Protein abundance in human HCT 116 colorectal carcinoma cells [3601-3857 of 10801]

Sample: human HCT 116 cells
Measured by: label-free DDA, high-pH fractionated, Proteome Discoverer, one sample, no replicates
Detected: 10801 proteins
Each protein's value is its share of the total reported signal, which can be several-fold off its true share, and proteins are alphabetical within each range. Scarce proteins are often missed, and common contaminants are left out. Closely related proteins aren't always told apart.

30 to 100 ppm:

| gene | accession | description |
| --- | --- | --- |
| PPP2R5A | Q15172 | Serine/threonine-protein phosphatase 2A 56 kDa regulatory subunit alpha isoform |

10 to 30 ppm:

| symbol | protein id | protein name |
| --- | --- | --- |
| ABR | Q12979 | Active breakpoint cluster region-related protein |
| ACAA2 | P42765 | 3-ketoacyl-CoA thiolase, mitochondrial |
| ACTA2 | P62736 | Actin, aortic smooth muscle |
| ACTR10 | Q9NZ32 | Actin-related protein 10 |
| ACY1 | Q03154 | Aminoacylase-1 |
| ADD3 | Q9UEY8 | Gamma-adducin |
| ADGRE5 | P48960 | Adhesion G protein-coupled receptor E5 |
| AKAP17A | Q02040 | A-kinase anchor protein 17A |
| AKT1S1 | Q96B36 | Proline-rich AKT1 substrate 1 |
| ALAS1 | P13196 | 5-aminolevulinate synthase, non-specific, mitochondrial |
| ALMS1 | Q8TCU4 | Centrosome-associated protein ALMS1 |
| APLP2 | Q06481 | Amyloid beta precursor like protein 2 |
| ARB2A | Q8WUF8 | Cotranscriptional regulator ARB2A |
| ARGLU1 | Q9NWB6 | Arginine and glutamate-rich protein 1 |
| ARL2 | P36404 | ADP-ribosylation factor-like protein 2 |
| ASAH1 | Q13510 | Acid ceramidase |
| ASAP1 | Q9ULH1 | Arf-GAP with SH3 domain, ANK repeat and PH domain-containing protein 1 |
| ASB6 | Q9NWX5 | Ankyrin repeat and SOCS box protein 6 |
| ASRGL1 | Q7L266 | Isoaspartyl peptidase/L-asparaginase |
| ATG16L1 | Q676U5 | Autophagy-related protein 16-1 |
| ATL2 | Q8NHH9 | Atlastin-2 |
| ATP6V1F | Q16864 | V-type proton ATPase subunit F |
| ATP6V1G1 | O75348 | V-type proton ATPase subunit G 1 |
| BCL9L | Q86UU0 | B-cell CLL/lymphoma 9-like protein |
| BIN1 | O00499 | Myc box-dependent-interacting protein 1 |
| BLTP3A | Q6BDS2 | Bridge-like lipid transfer protein family member 3A |
| BNIP1 | Q12981 | Vesicle transport protein SEC20 |
| BRIP1 | Q9BX63 | Fanconi anemia group J protein |
| C11orf54 | Q9H0W9 | Ester hydrolase C11orf54 |
| CADM4 | Q8NFZ8 | Cell adhesion molecule 4 |
| CAMKK2 | Q96RR4 | Calcium/calmodulin-dependent protein kinase kinase 2 |
| CASP2 | P42575 | Caspase-2 |
| CASP3 | P42574 | Caspase-3 |
| CASP6 | P55212 | Caspase-6 |
| CCDC12 | Q8WUD4 | Coiled-coil domain-containing protein 12 |
| CCDC134 | Q9H6E4 | Coiled-coil domain-containing protein 134 |
| CCDC50 | Q8IVM0 | Coiled-coil domain-containing protein 50 |
| CCDC9 | Q9Y3X0 | Coiled-coil domain-containing protein 9 |
| CCND1 | P24385 | G1/S-specific cyclin-D1 |
| CDCA5 | Q96FF9 | Sororin |
| CDH3 | P22223 | Cadherin-3 |
| CDK7 | P50613 | Cyclin-dependent kinase 7 |
| CDKAL1 | Q5VV42 | Threonylcarbamoyladenosine tRNA methylthiotransferase |
| CENPE | Q02224 | Centromere-associated protein E |
| CEP43 | O95684 | Centrosomal protein 43 |
| CHEK2 | O96017 | Serine/threonine-protein kinase Chk2 |
| COA7 | Q96BR5 | Cytochrome c oxidase assembly factor 7 |
| COL12A1 | Q99715 | Collagen alpha-1(XII) chain |
| COX6B1 | P14854 | Cytochrome c oxidase subunit 6B1 |
| CREBBP | Q92793 | CREB-binding protein |
| CRYZL1 | O95825 | Quinone oxidoreductase-like protein 1 |
| CSPG4 | Q6UVK1 | Chondroitin sulfate proteoglycan 4 |
| CTDSPL2 | Q05D32 | CTD small phosphatase-like protein 2 |
| CYB5R1 | Q9UHQ9 | NADH-cytochrome b5 reductase 1 |
| DCTN6 | O00399 | Dynactin subunit 6 |
| DDAH2 | O95865 | Putative hydrolase DDAH2 |
| DDB2 | Q92466 | DNA damage-binding protein 2 |
| DERL2 | Q9GZP9 | Derlin-2 |
| DHX32 | Q7L7V1 | Putative pre-mRNA-splicing factor ATP-dependent RNA helicase DHX32 |
| DHX34 | Q14147 | Probable ATP-dependent RNA helicase DHX34 |
| DIPK2A | Q8NDZ4 | Divergent protein kinase domain 2A |
| DLG3 | Q92796 | Disks large homolog 3 |
| DLG5 | Q8TDM6 | Disks large homolog 5 |
| DNAJC19 | Q96DA6 | Mitochondrial import inner membrane translocase subunit TIM14 |
| DOHH | Q9BU89 | Deoxyhypusine hydroxylase |
| DPP7 | Q9UHL4 | Dipeptidyl peptidase 2 |
| DYNLRB1 | Q9NP97 | Dynein light chain roadblock-type 1 |
| EBP | Q15125 | 3-beta-hydroxysteroid-Delta(8),Delta(7)-isomerase |
| EDARADD | Q8WWZ3 | Ectodysplasin-A receptor-associated adapter protein |
| EIF2AK3 | Q9NZJ5 | Eukaryotic translation initiation factor 2-alpha kinase 3 |
| ELMO3 | Q96BJ8 | Engulfment and cell motility protein 3 |
| ELMOD2 | Q8IZ81 | ELMO domain-containing protein 2 |
| EPN1 | Q9Y6I3 | Epsin-1 |
| ERF | P50548 | ETS domain-containing transcription factor ERF |
| ERGIC3 | Q9Y282 | Endoplasmic reticulum-Golgi intermediate compartment protein 3 |
| ERRFI1 | Q9UJM3 | ERBB receptor feedback inhibitor 1 |
| EXOC3 | O60645 | Exocyst complex component 3 |
| FAM114A1 | Q8IWE2 | Protein NOXP20 |
| FAM114A2 | Q9NRY5 | Protein FAM114A2 |
| FAM120B | Q96EK7 | Constitutive coactivator of peroxisome proliferator-activated receptor gamma |
| FASTKD5 | Q7L8L6 | FAST kinase domain-containing protein 5, mitochondrial |
| FERMT1 | Q9BQL6 | Fermitin family homolog 1 |
| FRK | P42685 | Tyrosine-protein kinase FRK |
| GALNT1 | Q10472 | Polypeptide N-acetylgalactosaminyltransferase 1 |
| GGA2 | Q9UJY4 | ADP-ribosylation factor-binding protein GGA2 |
| GLE1 | Q53GS7 | mRNA export factor GLE1 |
| GNA11 | P29992 | Guanine nucleotide-binding protein subunit alpha-11 |
| GOLGA1 | Q92805 | Golgin subfamily A member 1 |
| GOLGA5 | Q8TBA6 | Golgin subfamily A member 5 |
| GOLIM4 | O00461 | Golgi integral membrane protein 4 |
| GOSR1 | O95249 | Golgi SNAP receptor complex member 1 |
| GPD1L | Q8N335 | Glycerol-3-phosphate dehydrogenase 1-like protein |
| GPT2 | Q8TD30 | Alanine aminotransferase 2 |
| GRHL2 | Q6ISB3 | Grainyhead-like protein 2 homolog |
| HEBP2 | Q9Y5Z4 | Heme-binding protein 2 |
| HEXA | P06865 | Beta-hexosaminidase subunit alpha |
| HIRIP3 | Q9BW71 | HIRA-interacting protein 3 |
| HJURP | Q8NCD3 | Holliday junction recognition protein |
| HMGCL | P35914 | Hydroxymethylglutaryl-CoA lyase, mitochondrial |
| HNMT | P50135 | Histamine N-methyltransferase |
| HS2ST1 | Q7LGA3 | Heparan sulfate 2-O-sulfotransferase 1 |
| HSPA13 | P48723 | Heat shock 70 kDa protein 13 |
| IBA57 | Q5T440 | Iron-sulfur cluster assembly factor IBA57, mitochondrial |
| IL18 | Q14116 | Interleukin-18 |
| ITGB5 | P18084 | Integrin beta-5 |
| ITPR2 | Q14571 | Inositol 1,4,5-trisphosphate-gated calcium channel ITPR2 |
| ITSN1 | Q15811 | Intersectin-1 |
| KAT8 | Q9H7Z6 | Histone acetyltransferase KAT8 |
| KDM3A | Q9Y4C1 | Lysine-specific demethylase 3A |
| KIDINS220 | Q9ULH0 | Kinase D-interacting substrate of 220 kDa |
| KNSTRN | Q9Y448 | Small kinetochore-associated protein |
| KYAT3 | Q6YP21 | Kynurenine--oxoglutarate transaminase 3 |
| L3MBTL3 | Q96JM7 | Lethal(3)malignant brain tumor-like protein 3 |
| LACTB | P83111 | Serine beta-lactamase-like protein LACTB, mitochondrial |
| LAMTOR5 | O43504 | Ragulator complex protein LAMTOR5 |
| LNPEP | Q9UIQ6 | Leucyl-cystinyl aminopeptidase |
| LONP2 | Q86WA8 | Lon protease homolog 2, peroxisomal |
| LSM7 | Q9UK45 | U6 snRNA-associated Sm-like protein LSm7 |
| MAP3K7 | O43318 | Mitogen-activated protein kinase kinase kinase 7 |
| MAP7D3 | Q8IWC1 | MAP7 domain-containing protein 3 |
| MASTL | Q96GX5 | Serine/threonine-protein kinase greatwall |
| MCAM | P43121 | Cell surface glycoprotein MUC18 |
| MED16 | Q9Y2X0 | Mediator of RNA polymerase II transcription subunit 16 |
| MED23 | Q9ULK4 | Mediator of RNA polymerase II transcription subunit 23 |
| MED24 | O75448 | Mediator of RNA polymerase II transcription subunit 24 |
| MFN1 | Q8IWA4 | Mitofusin-1 |
| MIER1 | Q8N108 | Mesoderm induction early response protein 1 |
| MINK1 | Q8N4C8 | Misshapen-like kinase 1 |
| MMTAG2 | Q9BU76 | Multiple myeloma tumor-associated protein 2 |
| MPHOSPH8 | Q99549 | M-phase phosphoprotein 8 |
| MPZL1 | O95297 | Myelin protein zero-like protein 1 |
| MRE11 | P49959 | Double-strand break repair protein MRE11 |
| MRPL14 | Q6P1L8 | Large ribosomal subunit protein uL14m |
| MRPS33 | Q9Y291 | Small ribosomal subunit protein mS33 |
| MRPS6 | P82932 | Small ribosomal subunit protein bS6m |
| MSTO1 | Q9BUK6 | Protein misato homolog 1 |
| MTO1 | Q9Y2Z2 | 5-taurinomethyluridine-[tRNA] synthase subunit MTO1, mitochondrial |
| MVK | Q03426 | Mevalonate kinase |
| MYADM | Q96S97 | Myeloid-associated differentiation marker |
| NCBP2 | P52298 | Nuclear cap-binding protein subunit 2 |
| NCOR1 | O75376 | Nuclear receptor corepressor 1 |
| NDUFA7 | O95182 | NADH dehydrogenase [ubiquinone] 1 alpha subcomplex subunit 7 |
| NECAP2 | Q9NVZ3 | Adaptin ear-binding coat-associated protein 2 |
| NECTIN2 | Q92692 | Nectin-2 |
| NF2 | P35240 | Merlin |
| NFYC | Q13952 | Nuclear transcription factor Y subunit gamma |
| NHERF2 | Q15599 | Na(+)/H(+) exchange regulatory cofactor NHE-RF2 |
| NKTR | P30414 | NK-tumor recognition protein |
| NME7 | Q9Y5B8 | Nucleoside diphosphate kinase homolog 7 |
| NRF1 | Q16656 | Nuclear respiratory factor 1 |
| NUCKS1 | Q9H1E3 | Nuclear ubiquitous casein and cyclin-dependent kinase substrate 1 |
| OCLN | Q16625 | Occludin |
| ORC5 | O43913 | Origin recognition complex subunit 5 |
| OTULIN | Q96BN8 | Ubiquitin thioesterase otulin |
| OXSM | Q9NWU1 | 3-oxoacyl-[acyl-carrier-protein] synthase, mitochondrial |
| P4HTM | Q9NXG6 | Transmembrane prolyl 4-hydroxylase |
| PAM16 | Q9Y3D7 | Mitochondrial import inner membrane translocase subunit TIM16 |
| PASK | Q96RG2 | PAS domain-containing serine/threonine-protein kinase |
| PCLAF | Q15004 | PCNA-associated factor |
| PEF1 | Q9UBV8 | Peflin |
| PEG10 | Q86TG7 | Retrotransposon-derived protein PEG10 |
| PEX14 | O75381 | Peroxisomal membrane protein PEX14 |
| PFKFB3 | Q16875 | 6-phosphofructo-2-kinase/fructose-2,6-bisphosphatase 3 |
| PHF2 | O75151 | Lysine-specific demethylase PHF2 |
| PHF23 | Q9BUL5 | PHD finger protein 23 |
| PIK3R1 | P27986 | Phosphatidylinositol 3-kinase regulatory subunit alpha |
| PIK3R2 | O00459 | Phosphatidylinositol 3-kinase regulatory subunit beta |
| PLCD3 | Q8N3E9 | 1-phosphatidylinositol 4,5-bisphosphate phosphodiesterase delta-3 |
| PLEKHG3 | A1L390 | Pleckstrin homology domain-containing family G member 3 |
| PLOD2 | O00469 | Procollagen-lysine,2-oxoglutarate 5-dioxygenase 2 |
| PLXNA1 | Q9UIW2 | Plexin-A1 |
| PNKP | Q96T60 | Bifunctional polynucleotide phosphatase/kinase |
| POLR3F | Q9H1D9 | DNA-directed RNA polymerase III subunit RPC6 |
| POP4 | O95707 | Ribonuclease P protein subunit p29 |
| PPIL3 | Q9H2H8 | Peptidyl-prolyl cis-trans isomerase-like 3 |
| PPP1R12C | Q9BZL4 | Protein phosphatase 1 regulatory subunit 12C |
| PQBP1 | O60828 | Polyglutamine-binding protein 1 |
| PRKACA | P17612 | cAMP-dependent protein kinase catalytic subunit alpha |
| PRORP | O15091 | Mitochondrial ribonuclease P catalytic subunit |
| PSME3IP1 | Q9GZU8 | PSME3-interacting protein |
| PTMS | P20962 | Parathymosin |
| PURA | Q00577 | Transcriptional activator protein Pur-alpha |
| RAD54B | Q9Y620 | DNA repair and recombination protein RAD54B |
| RARS2 | Q5T160 | Probable arginine--tRNA ligase, mitochondrial |
| RASAL2 | Q9UJF2 | Ras GTPase-activating protein nGAP |
| RBIS | Q8N0T1 | Ribosomal biogenesis factor |
| RCC1L | Q96I51 | RCC1-like G exchanging factor-like protein |
| REXO4 | Q9GZR2 | RNA exonuclease 4 |
| RHOT2 | Q8IXI1 | Mitochondrial Rho GTPase 2 |
| RING1 | Q06587 | E3 ubiquitin-protein ligase RING1 |
| RMDN3 | Q96TC7 | Regulator of microtubule dynamics protein 3 |
| RRAS2 | P62070 | Ras-related protein R-Ras2 |
| RREB1 | Q92766 | Ras-responsive element-binding protein 1 |
| RRP8 | O43159 | Ribosomal RNA-processing protein 8 |
| SAPCD2 | Q86UD0 | Suppressor APC domain-containing protein 2 |
| SCARB2 | Q14108 | Lysosome membrane protein 2 |
| SCO2 | O43819 | Protein SCO2 homolog, mitochondrial |
| SDSL | Q96GA7 | Serine dehydratase-like |
| SELENON | Q9NZV5 | Selenoprotein N |
| SENP3 | Q9H4L4 | Sentrin-specific protease 3 |
| SH3GLB1 | Q9Y371 | Endophilin-B1 |
| SIPA1L3 | O60292 | Signal-induced proliferation-associated 1-like protein 3 |
| SLC7A1 | P30825 | High affinity cationic amino acid transporter 1 |
| SMAD5 | Q99717 | Mothers against decapentaplegic homolog 5 |
| SMARCAD1 | Q9H4L7 | SWI/SNF-related matrix-associated actin-dependent regulator of chromatin subfamily A containing DEAD/H box 1 |
| SMG5 | Q9UPR3 | Nonsense-mediated mRNA decay factor SMG5 |
| SORL1 | Q92673 | Sortilin-related receptor |
| SPARC | P09486 | SPARC |
| SPIN1 | Q9Y657 | Spindlin-1 |
| SQLE | Q14534 | Squalene monooxygenase |
| SRC | P12931 | Proto-oncogene tyrosine-protein kinase Src |
| SRGAP2 | O75044 | SLIT-ROBO Rho GTPase-activating protein 2 |
| SSH3 | Q8TE77 | Protein phosphatase Slingshot homolog 3 |
| SSR3 | Q9UNL2 | Translocon-associated protein subunit gamma |
| SURF2 | Q15527 | Surfeit locus protein 2 |
| SYF2 | O95926 | Pre-mRNA-splicing factor SYF2 |
| TCF12 | Q99081 | Transcription factor 12 |
| TENT2 | Q6PIY7 | Poly(A) RNA polymerase GLD2 |
| TGM2 | P21980 | Protein-glutamine gamma-glutamyltransferase 2 |
| TGS1 | Q96RS0 | Trimethylguanosine synthase |
| THAP12 | O43422 | 52 kDa repressor of the inhibitor of the protein kinase |
| TLE3 | Q04726 | Transducin-like enhancer protein 3 |
| TM9SF1 | O15321 | Transmembrane 9 superfamily member 1 |
| TMEM205 | Q6UW68 | Transmembrane protein 205 |
| TNIK | Q9UKE5 | TRAF2 and NCK-interacting protein kinase |
| TOP3A | Q13472 | DNA topoisomerase 3-alpha |
| TPRN | Q4KMQ1 | Taperin |
| TUBGCP4 | Q9UGJ1 | Gamma-tubulin complex component 4 |
| TUT4 | Q5TAX3 | Terminal uridylyltransferase 4 |
| UBAC2 | Q8NBM4 | Ubiquitin-associated domain-containing protein 2 |
| UBE2G2 | P60604 | Ubiquitin-conjugating enzyme E2 G2 |
| UBE2Q1 | Q7Z7E8 | Ubiquitin-conjugating enzyme E2 Q1 |
| UBQLN2 | Q9UHD9 | Ubiquilin-2 |
| UHRF2 | Q96PU4 | E3 ubiquitin-protein ligase UHRF2 |
| UNK | Q9C0B0 | RING finger protein unkempt homolog |
| USP3 | Q9Y6I4 | Ubiquitin carboxyl-terminal hydrolase 3 |
| VAMP3 | Q15836 | Vesicle-associated membrane protein 3 |
| VPS25 | Q9BRG1 | Vacuolar protein-sorting-associated protein 25 |
| VRK2 | Q86Y07 | Serine/threonine-protein kinase VRK2 |
| WBP2 | Q969T9 | WW domain-binding protein 2 |
| WDFY1 | Q8IWB7 | WD repeat and FYVE domain-containing protein 1 |
| WDR91 | A4D1P6 | WD repeat-containing protein 91 |
| WIPF2 | Q8TF74 | WAS/WASL-interacting protein family member 2 |
| XPC | Q01831 | DNA repair protein complementing XP-C cells |
| XPO6 | Q96QU8 | Exportin-6 |
| YES1 | P07947 | Tyrosine-protein kinase Yes |
| ZBTB7A | O95365 | Zinc finger and BTB domain-containing protein 7A |
| ZDHHC5 | Q9C0B5 | Palmitoyltransferase ZDHHC5 |
| ZFAND6 | Q6FIF0 | AN1-type zinc finger protein 6 |
| ZFP91 | Q96JP5 | E3 ubiquitin-protein ligase ZFP91 |
| ZGPAT | Q8N5A5 | Zinc finger CCCH-type with G patch domain-containing protein |
| ZNF143 | P52747 | Zinc finger protein 143 |
| ZNF24 | P17028 | Zinc finger protein 24 |
| ZNF280C | Q8ND82 | Zinc finger protein 280C |
| ZNF384 | Q8TF68 | Zinc finger protein 384 |
| ZNF644 | Q9H582 | Zinc finger protein 644 |